Effect of ranolazine on metabolites in vemurafenib-resistant human A375 melanoma cells (negative mode)

Vemurafenib-resistant A375 melanoma cells, derived by prolonged exposure to this BRAF V600E inhibitor, were cultured with or without ranolazine. Ranolazine is an approved anti-anginal drug usually described as blocking the late sodium current in heart muscle, but the study found that melanoma cells express negligible amounts of the cardiac sodium channel, so its effect here is not explained by that mechanism. Its specific target in fatty acid metabolism is unknown. The study proposes that fatty acid oxidation supports acquired BRAF inhibitor resistance and that ranolazine also rewires methionine metabolism. Cell extracts were analysed by reverse-phase LC-MS in negative ion mode.

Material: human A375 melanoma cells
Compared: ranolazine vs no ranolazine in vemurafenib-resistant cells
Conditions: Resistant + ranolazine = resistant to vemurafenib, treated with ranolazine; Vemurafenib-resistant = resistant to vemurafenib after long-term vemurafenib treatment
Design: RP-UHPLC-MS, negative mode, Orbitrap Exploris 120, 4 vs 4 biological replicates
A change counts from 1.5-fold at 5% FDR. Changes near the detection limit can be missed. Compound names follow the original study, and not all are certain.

Of 78 compounds tested, 15 were higher and 18 lower in “Resistant + ranolazine” than in “Vemurafenib-resistant”.

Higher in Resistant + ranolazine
compound,fold change,consistent replicates
2-Oxoglutaric acid,7-fold,4/4
S-Adenosylhomocysteine,5.1-fold,4/4
Pantothenic acid,4.8-fold,4/4
"1,3-Bisphosphoglyceric acid",3.2-fold,4/4
Phosphocreatine,3.1-fold,4/4
UDP-glucose,2.4-fold,4/4
ITP,2.2-fold,4/4
Dihomo-gamma-linolenic acid,2.2-fold,4/4
trans-4-Hydroxyproline,1.8-fold,4/4
Phosphoenolpyruvic acid,1.7-fold,4/4
Glutathione,1.7-fold,4/4
Pyrophosphate,1.6-fold,4/4
ATP,1.6-fold,4/4
2-Hydroxyglutaric acid or Citramalic acid,1.6-fold,4/4
Fumaric acid,1.5-fold,4/4

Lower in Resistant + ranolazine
molecule,fold change,consistent replicates
6-Phosphogluconic acid,11-fold,4/4
Inosine,7.9-fold,4/4
Ribose,4.9-fold,3/3
UMP,4.4-fold,4/4
Glucose,3.4-fold,4/4
Arachidonic acid,3.1-fold,4/4
Ascorbic acid,2.6-fold,4/4
N-Acetylneuraminic acid,2.5-fold,4/4
Sedoheptulose 1-phosphate,2.2-fold,4/4
PRPP,2.2-fold,4/4
UDP-N-acetylglucosamine,1.7-fold,4/4
Succinic acid,1.7-fold,4/4
Serine,1.6-fold,4/4
Linoleic acid,1.6-fold,4/4
Glycerol 3-phosphate,1.6-fold,4/4
Citric acid,1.5-fold,4/4
Dehydroascorbic acid,1.5-fold,4/4
Erythrose 4-phosphate,1.5-fold,4/4

Ranolazine lowers several pentose phosphate pathway intermediates, including 6-phosphogluconate, ribose, sedoheptulose 1-phosphate, erythrose 4-phosphate and PRPP. 2-Oxoglutarate, S-adenosylhomocysteine and pantothenate rise. Many of these shifts move the resistant cells back towards the levels seen in parental cells.